== Homo sapiens DNAJB6 (DnaJ homolog subfamily B member 6) [O75190] (entries 1 to 254 of 763) ==

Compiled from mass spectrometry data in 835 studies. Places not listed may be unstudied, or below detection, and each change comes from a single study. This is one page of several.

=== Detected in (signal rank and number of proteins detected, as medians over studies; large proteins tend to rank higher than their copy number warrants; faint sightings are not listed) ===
- germinal vesicle oocytes	#340 of 6000 (1 study)
- lung airway cells	#220 of 1500 (1 study)
- 2-cell embryo	#450 of 6100 (1 study)
- small airway	#320 of 2600 (1 study)
- SK-MEL-2 cells	#530 of 6600 (1 study)
- nasal epithelium ALI culture (Homo sapiens with Severe acute respiratory syndrome coronavirus 2)	#490 of 4300 (1 study)
- nasal epithelium ALI culture	#500 of 4300 (1 study)
- hair shaft	#180 of 440 (2 studies, 170 to 180)
- sperm	#660 of 4000 (7 studies, 260 to 1300)
- honeycomb cyst airway	#640 of 3500 (1 study)
- entorhinal cortex	#750 of 4800 (1 study)
- iPSC-derived cardiomyocyte differentiation culture	#720 of 4400 (1 study)
- temporal cortex	#770 of 4800 (2 studies, 640 to 910)
- Burkitt lymphoma tumor	#820 of 4900 (1 study)
- interventricular septum	#930 of 5400 (1 study)
- neurons	#990 of 5800 (1 study)
- embryonic stem cells	#1100 of 7200 (5 studies, 820 to 1500)
- NCI-H2030 cells	#1100 of 6200 (1 study)
- naive pluripotent stem cells	#900 of 4300 (1 study)
- luminal progenitor cells	#1100 of 5800 (1 study)
- cultured breast cell line	#1200 of 6900 (1 study)
- dentate gyrus	#1000 of 4900 (1 study)
- testis	#1100 of 5700 (1 study)
- stratum corneum	#890 of 3500 (1 study)
- induced pluripotent stem cells	#1300 of 7300 (17 studies, middle half 1000 to 1900)
- thrombus	#740 of 2300 (1 study)
- LPS141 cells	#1300 of 6600 (1 study)
- pluripotent stem cells	#1200 of 5600 (1 study)
- double-positive cells	#1200 of 5800 (1 study)
- blastocyst	#1200 of 5800 (1 study)
- oocytes	#700 of 1900 (1 study)
- MEL202 R625G-DEG cells	#1500 of 7900 (1 study)
- astrocytes	#1200 of 5600 (1 study)
- astrocytes (Homo sapiens with Severe acute respiratory syndrome coronavirus 2)	#1200 of 5600 (1 study)
- MFM223 and MDA-MB-231 cells	#1400 of 6900 (1 study)
- HT-1080 cells	#1200 of 5000 (5 studies, 940 to 1700)
- prefrontal cortex	#1200 of 5000 (2 studies, 1000 to 1400)
- SCC13 cells	#1100 of 4400 (1 study)
- giant cell tumor of bone cells	#1500 of 7000 (1 study)
- AGS cells	#1300 of 5300 (3 studies, 1200 to 2600)
- astrocytes (Homo sapiens with Human immunodeficiency virus 1 with Severe acute respiratory syndrome coronavirus 2)	#1400 of 5600 (1 study)
- osteosarcoma cells	#1600 of 7100 (1 study)
- H1299 cells	#1600 of 7300 (3 studies, 960 to 1700)
- LUHMES cells	#1300 of 4700 (2 studies, 660 to 1900)
- MAST109 cells	#1800 of 8700 (1 study)
- platelets	#1100 of 3500 (4 studies, 620 to 2200)
- heart	#1200 of 4200 (3 studies, 1200 to 1700)
- KCNR cells	#1800 of 8700 (1 study)
- LN-18 cells	#910 of 2300 (1 study)
- Mast97 cells	#1800 of 8700 (1 study)
- SiHa cells (Homo sapiens with Human papillomavirus type 16)	#1200 of 3900 (1 study)
- T-ALL cells	#1700 of 7500 (1 study)
- esophageal epithelium	#980 of 2500 (1 study)
- MDA-MB-231 cells	#1300 of 4600 (28 studies, middle half 1100 to 1900)
- NT2-D1 cells	#1400 of 4800 (1 study)
- ChiPS4 cells	#1200 of 3900 (1 study)
- RS4;11 cells	#1500 of 5800 (1 study)
- OVCAR-8 cells	#1500 of 6000 (1 study)
- cardiac organoids	#1400 of 5000 (2 studies, 960 to 1900)
- kidney organoids	#1200 of 3500 (1 study)
- brainstem	#1300 of 4000 (1 study)
- OECM-1 cells	#1600 of 6700 (1 study)
- head and neck squamous cell carcinoma tumor	#1900 of 9200 (1 study)
- AC16 cells (Homo sapiens with Severe acute respiratory syndrome coronavirus 2)	#1300 of 4400 (1 study)
- mature monocyte-derived dendritic cells (Homo sapiens with human herpesvirus 1)	#1300 of 3800 (1 study)
- Flp-In T-REx 293 cells	#1900 of 8300 (1 study)
- U251 cells	#1700 of 6600 (2 studies, 800 to 2500)
- anterior lens capsule	#1500 of 5500 (1 study)
- stem cell-derived cerebral organoids	#1600 of 5600 (1 study)
- iPSC-derived cardiomyocytes	#1400 of 4600 (6 studies, 1000 to 3600)
- H441 cells	#1800 of 7600 (3 studies, 1700 to 3400)
- mature monocyte-derived dendritic cells	#1300 of 3800 (1 study)
- MCF7-TR cells	#770 of 1300 (1 study)
- frontal lobe	#1200 of 3000 (1 study)
- SW1990 cells	#1800 of 7000 (1 study)
- air-liquid interface bronchial epithelial cultures (Homo sapiens with Rhinovirus C)	#950 of 1900 (1 study)
- SW480 cells	#1900 of 7400 (6 studies, 800 to 3700)
- mobilized peripheral blood CD34+ cells	#2000 of 8300 (1 study)
- DU145 cells	#1700 of 6200 (2 studies, 890 to 2600)
- differentiated neural progenitor cells	#1700 of 5900 (1 study)
- podocytes	#1100 of 2700 (2 studies, 950 to 1300)
- RERF-LC-KJ cells	#1300 of 3300 (1 study)
- HMC3 cells	#2000 of 8100 (2 studies, 1800 to 2200)
- kidney tubular epithelial cells	#2200 of 9200 (1 study)
- left ventricle myocardium	#1200 of 2800 (1 study)
- 451Lu cells	#1400 of 4000 (1 study)
- SNU-423 cells	#1900 of 6600 (1 study)
- trophectoderm-like cells	#2200 of 8600 (1 study)
- iPSC-derived endothelial cells	#1900 of 6700 (1 study)
- lymphoma cell lines	#2200 of 9100 (1 study)
- 1321N1 cells	#2400 of 11000 (1 study)
- monocyte-derived mature dendritic cells	#1500 of 3900 (1 study)
- colorectal tumor	#2100 of 8000 (2 studies, 59 to 4200)
- iPSC-derived midbrain progenitor cells	#1900 of 6700 (1 study)
- A1847 cells	#1600 of 4400 (1 study)
- premotor cortex	#1500 of 3700 (1 study)
- mature monocyte-derived dendritic cells (Homo sapiens with human herpesvirus 2)	#1500 of 3800 (1 study)
- MD55A3 cells	#2100 of 7700 (1 study)
- MIA PaCa-2 cells	#1800 of 5600 (10 studies, middle half 1200 to 2400)
- 293T cells (Homo sapiens with Severe acute respiratory syndrome coronavirus 2)	#2100 of 7600 (1 study)
- HGEK-16 gingival keratinocytes (Homo sapiens with Aggregatibacter actinomycetemcomitans)	#1400 of 3300 (1 study)
- MM6 cells	#1900 of 5900 (1 study)
- olfactory bulb	#1400 of 3000 (2 studies, 1300 to 1400)
- cortical plate	#1300 of 2600 (1 study)
- Mono-Mac-6 cells	#1900 of 6000 (1 study)
- Caco-2 cells	#2100 of 6800 (3 studies, 910 to 3800)
- LM2 cells	#2100 of 7400 (1 study)
- left ventricle	#1800 of 5000 (5 studies, 1200 to 3200)
- metastatic pancreatic ductal adenocarcinoma tumor	#2100 of 7000 (1 study)
- cerebral cortex	#1900 of 5500 (4 studies, 1100 to 2400)
- pancreatic neuroendocrine neoplasm	#2100 of 7000 (1 study)
- bone marrow mesenchymal stem cells	#2100 of 7100 (1 study)
- 293T cells	#2200 of 7600 (1 study)
- myocardium	#1300 of 2800 (1 study)
- bronchial epithelial cells (Homo sapiens with Severe acute respiratory syndrome-related coronavirus)	#1900 of 5400 (1 study)
- SK-N-SH cells (Homo sapiens with Severe acute respiratory syndrome coronavirus 2)	#1700 of 4600 (1 study)
- differentiated neurons	#1400 of 3200 (1 study)
- left atrial appendage	#1200 of 2200 (1 study)
- A375R cells	#1900 of 5600 (1 study)
- PLB-985 cells	#2000 of 5900 (1 study)
- leukemic stem/progenitor cells	#2300 of 7800 (1 study)
- RC-K8 cells	#2300 of 7800 (1 study)
- OCI-Ly1 cells	#2300 of 7900 (1 study)
- CD4+ T cells	#2300 of 7700 (2 studies, 2200 to 2400)
- keratinocytes	#1700 of 4400 (2 studies, 1600 to 1900)
- imBMEP-A cells	#1600 of 3500 (1 study)
- SEM cells	#2400 of 8100 (1 study)
- Patu-T cells	#1400 of 2800 (1 study)
- Panc-1 cells	#2100 of 6600 (5 studies, 1200 to 2800)
- LX-2 cells	#2300 of 7300 (2 studies, 1300 to 3200)
- iPSC-derived dopaminergic neurons	#2500 of 8800 (1 study)
- KBM-7 cells	#2300 of 7500 (1 study)
- bronchial epithelial cells (Homo sapiens with Severe acute respiratory syndrome coronavirus 2)	#1900 of 5400 (1 study)
- BeWo b30 cells	#1700 of 4000 (1 study)
- Huh7 cells (Homo sapiens with Severe acute respiratory syndrome coronavirus 2)	#2300 of 7600 (1 study)
- UT-7 cells	#2000 of 5900 (1 study)
- bronchoalveolar lavage fluid	#1800 of 4600 (1 study)
- iPS cells	#1700 of 3800 (4 studies, 1500 to 2600)
- KM12SM cells	#2200 of 6700 (1 study)
- monocyte-derived mature dendritic cells (Homo sapiens with Human alphaherpesvirus 2)	#1700 of 3900 (1 study)
- iPSC-derived astrocytes (Homo sapiens with JC polyomavirus)	#2400 of 7600 (1 study)
- KURAMOCHI cells	#1900 of 5100 (1 study)
- osteoblasts	#2300 of 7100 (1 study)
- ES-2 cells	#1900 of 4800 (1 study)
- epithelium overlying fibroblastic foci	#1400 of 2500 (1 study)
- Merkel cell carcinoma xenograft tumor (Homo sapiens with Mus musculus)	#2800 of 11000 (1 study)
- dermal microvascular endothelial cells	#2200 of 6700 (2 studies, 1900 to 2600)
- pluripotent stem cell-derived neurons	#1800 of 4100 (1 study)
- iPSC-derived cardioids	#1900 of 4600 (1 study)
- H460 cells	#2200 of 6500 (1 study)
- EA.hy926 cells	#2500 of 7900 (2 studies, 2300 to 2600)
- 1BR3-hTERT cells	#2400 of 7400 (1 study)
- MDA-MB-231-LM2 cells	#2100 of 5600 (1 study)
- HEK293A cells	#1800 of 4400 (1 study)
- NB4 cells	#2200 of 6000 (1 study)
- Caco-2 cells (Homo sapiens with Severe acute respiratory syndrome coronavirus 2)	#2200 of 6100 (2 studies, 2100 to 2300)
- K562 cells	#2200 of 6100 (19 studies, middle half 1900 to 2600)
- NT2 cells	#2200 of 6100 (2 studies, 1400 to 3000)
- HGEK-16 gingival keratinocytes (Homo sapiens with Aggregatibacter aphrophilus with Aggregatibacter actinomycetemcomitans)	#1600 of 3300 (1 study)
- right atrial appendage	#1800 of 3900 (1 study)
- frontal cortex	#1700 of 3700 (3 studies, 690 to 2400)
- AML cells	#2100 of 5700 (3 studies, 1900 to 4000)
- cartilage chondrocytes	#1600 of 3100 (1 study)
- bronchial epithelial cells	#2100 of 5500 (1 study)
- HGEK-16 gingival keratinocytes (Homo sapiens with Aggregatibacter aphrophilus)	#1600 of 3300 (1 study)
- pericytes (Homo sapiens with Human immunodeficiency virus 1 with Severe acute respiratory syndrome coronavirus 2)	#2300 of 6500 (1 study)
- heart left ventricle	#1900 of 4300 (4 studies, 970 to 2900)
- pheochromocytoma cells	#1700 of 3600 (1 study)
- TIG-3 cells	#2300 of 6700 (1 study)
- cholangiocytes	#2500 of 7500 (1 study)
- GAMG cells	#2400 of 7000 (2 studies, 1500 to 3300)
- iPSC-derived midbrain dopaminergic neurons	#2400 of 6800 (2 studies, 2000 to 2700)
- EOL-1 cells	#2200 of 5900 (1 study)
- oral squamous cell carcinoma	#1900 of 4600 (1 study)
- cultured cancer cells	#2600 of 8300 (1 study)
- EBC-1 cells	#2000 of 5000 (2 studies, 1400 to 2700)
- iPSC-derived cortical neurons	#2100 of 5500 (2 studies, 2100 to 2200)
- HEK293T cells	#2200 of 5600 (36 studies, middle half 1700 to 2600)
- MCF7 and T47D cells	#2500 of 7400 (1 study)
- MOLT-4 cells	#2200 of 5600 (2 studies, 2000 to 2300)
- AC16 cells	#2300 of 6500 (2 studies, 1600 to 3100)
- telencephalic organoids	#2200 of 5900 (1 study)
- Panc 10.05 cells	#2200 of 5500 (1 study)
- monocyte-derived mature dendritic cells (Homo sapiens with Human alphaherpesvirus 1)	#1800 of 3900 (1 study)
- substantia nigra	#2000 of 4800 (3 studies, 890 to 2400)
- ARPE-19 cells	#2400 of 6600 (2 studies, 2300 to 2500)
- WM239A cells	#2500 of 7200 (1 study)
- LNCaP AI cells	#2400 of 6700 (1 study)
- microglia	#2500 of 7200 (1 study)
- pericytes (Homo sapiens with Severe acute respiratory syndrome coronavirus 2)	#2400 of 6500 (1 study)
- BT-20 cells	#2300 of 6000 (2 studies, 1600 to 3100)
- cultured adipocytes	#2300 of 6000 (1 study)
- iPSC-derived neural cells	#2700 of 8300 (1 study)
- skeletal muscle	#1800 of 3700 (6 studies, 970 to 3000)
- U937 cells	#2300 of 5800 (5 studies, 1900 to 3700)
- KM12 cells	#2000 of 4300 (1 study)
- spleen	#1700 of 3200 (1 study)
- triple-negative breast cancer cells	#1400 of 2300 (1 study)
- iPSC-derived cardiac cells	#2500 of 6800 (1 study)
- ME-1 cells	#2300 of 5800 (1 study)
- HPAF-II cells	#2100 of 4900 (1 study)
- CaOV3 cells	#2200 of 5000 (1 study)
- cortical organoids	#2200 of 5400 (2 studies, 2000 to 2500)
- Expi293F cells	#1800 of 3400 (1 study)
- HMy2.C1R cells	#2700 of 7700 (1 study)
- embryoid bodies	#2600 of 7200 (1 study)
- T-REx-293 cells	#2600 of 7100 (2 studies, 2300 to 2900)
- KM12C cells	#2500 of 6800 (1 study)
- HMEC-1 cells	#1800 of 3300 (1 study)
- pericytes	#2500 of 6500 (1 study)
- HGEK-16 gingival keratinocytes	#1700 of 3100 (1 study)
- HEK293T cells (Homo sapiens with Severe acute respiratory syndrome coronavirus 2)	#2200 of 5200 (1 study)
- JJN-3 cells	#2800 of 8400 (1 study)
- HEK293 cells	#2600 of 7100 (28 studies, middle half 2000 to 3200)
- OKF6/TERT1 cells	#2000 of 4100 (1 study)
- cerebellum	#1900 of 3700 (5 studies, 1100 to 2700)
- hepatic stellate cells	#2500 of 6400 (1 study)
- Huh7 cells (Homo sapiens with SARS coronavirus)	#2500 of 6500 (1 study)
- PC-3 cells	#2600 of 6900 (5 studies, 1800 to 3100)
- liver sinusoidal endothelial cells	#2600 of 6800 (1 study)
- MCF-7 cells	#2500 of 6400 (20 studies, middle half 2000 to 3000)
- HCT116 cells	#2400 of 6100 (20 studies, middle half 2200 to 2800)
- limbal epithelial stem cells	#2000 of 4100 (1 study)
- teratoma	#1800 of 3400 (1 study)
- KG-1 cells	#2400 of 6000 (1 study)
- myoblasts	#1800 of 3400 (1 study)
- epidermis	#1600 of 2600 (1 study)
- DAOY cells	#2400 of 5900 (2 studies, 1900 to 2900)
- lung tumor	#2600 of 6800 (2 studies, 2400 to 2800)
- SH-SY5Y cells	#2700 of 7500 (12 studies, middle half 1800 to 3400)
- HK-2 cells (Homo sapiens with Severe acute respiratory syndrome coronavirus 2)	#2100 of 4300 (1 study)
- HL-60 cells	#2400 of 5800 (2 studies, 2300 to 2500)
- hippocampus	#2000 of 4100 (2 studies, 1600 to 2500)
- T24 cells	#2500 of 6100 (2 studies, 1600 to 3300)
- Huh7 xenograft tumor (Homo sapiens with Mus musculus)	#2100 of 4400 (1 study)
- SW620 cells	#2600 of 6800 (3 studies, 1600 to 4200)
- A375 cells	#2500 of 6100 (9 studies, middle half 2000 to 3100)
- Kasumi-1 cells	#2400 of 5900 (1 study)
- liver endothelial cells	#2900 of 8400 (1 study)
- induced neurons	#2700 of 7000 (4 studies, 1900 to 3800)
- gastric cancer cell lines	#2800 of 7500 (1 study)
- iPSC-derived macrophages	#2700 of 7200 (2 studies, 990 to 4500)
- myoblasts (Homo sapiens with Zika virus)	#1800 of 3300 (1 study)
- C1R cells	#1500 of 2200 (1 study)
- pancreatic tumor	#2900 of 8200 (2 studies, 2300 to 3600)
- hematopoietic stem cells	#1900 of 3500 (1 study)
- neural progenitor cells	#2700 of 7300 (3 studies, 1800 to 4900)
- uterine fluid	#1600 of 2400 (1 study)
- H1975 cells	#1800 of 3000 (1 study)
- Hep3B2.1-7 cells	#2600 of 6600 (1 study)
- glioblastoma cells	#2700 of 6800 (4 studies, 2100 to 3100)
- SupT1 cells	#1600 of 2300 (1 study)
- RD cells (Homo sapiens with Enterovirus A71)	#1700 of 2600 (1 study)
- HPAC cells	#2600 of 6100 (1 study)